== XP_020926311.1 glutamine--tRNA ligase in Sus scrofa ==

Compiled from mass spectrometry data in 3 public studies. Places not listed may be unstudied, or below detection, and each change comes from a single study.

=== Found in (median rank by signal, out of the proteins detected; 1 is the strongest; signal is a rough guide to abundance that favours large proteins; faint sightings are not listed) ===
skeletal muscle (thigh) — #700 of 1700 (1 study)
skeletal muscle (upper arm) — #680 of 1600 (1 study)
muscle satellite cells — #900 of 2700 (1 study)
skeletal muscle — #760 of 1800 (2 studies, 650 to 870)
heart — #900 of 1700 (1 study)